Universal stress protein (H16_A2161), Cupriavidus necator

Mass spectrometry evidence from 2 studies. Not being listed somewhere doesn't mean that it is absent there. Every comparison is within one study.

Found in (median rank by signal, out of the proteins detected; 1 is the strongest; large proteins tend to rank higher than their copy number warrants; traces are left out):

  cultured cells	no. 560 of 3100 (2 studies, 260 to 860)

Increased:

  Cupriavidus necator H16 strain 2071 autotrophic cultures; 5% CO2 vs 0.05% CO2: 2.4× (n=3)

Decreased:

  Cupriavidus necator H16 cells from substrate-limited chemostats; dilution rate 0.25 per h vs 0.05 per h, both fructose-limited: 11× (n=4)
  Cupriavidus necator H16 cells from substrate-limited chemostats; dilution rate 0.25 per h vs 0.05 per h, both formate-limited: 5.7× (n=4)